## Rhodotorula toruloides Dienelactone hydrolase family protein (RHTO_05458) [M7WM21]

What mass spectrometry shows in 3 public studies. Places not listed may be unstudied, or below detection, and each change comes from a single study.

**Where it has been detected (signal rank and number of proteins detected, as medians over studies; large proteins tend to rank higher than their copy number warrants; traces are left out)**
cultured cells: rank 870 of 2800 (3 studies, 370 to 1100)

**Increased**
xylose vs glucose as sole carbon source [Rhodotorula toruloides CBS 14 cells grown in batch bioreactor cultures under nitrogen limitation]: 5.8× (n=3)
adapted strain with 20 mmol/L H2O2 (171 h) vs parental strain without H2O2 (168 h), both in late stationary phase [Rhodotorula toruloides cells grown on xylose in batch bioreactors]: 3.1× (n=3)